**Streptomyces coelicolor SCO5331, DNA methylase**

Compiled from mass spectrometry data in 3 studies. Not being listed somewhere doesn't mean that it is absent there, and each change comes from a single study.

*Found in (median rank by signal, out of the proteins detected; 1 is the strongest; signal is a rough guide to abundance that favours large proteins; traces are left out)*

cultured cells	no. 1100 of 1800 (2 studies, 770 to 1300)

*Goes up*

mycelium of Streptomyces coelicolor M1152 from batch fermentations | 65 h vs 33 h after inoculation (after vs before phosphate depletion) | 1.5-fold (n=3)

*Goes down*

mycelium of Streptomyces coelicolor M1152 from batch fermentations vs mycelium of Streptomyces coelicolor M145 from batch fermentations | M1152 vs M145 at 33 h after inoculation | 2.4-fold (n=3)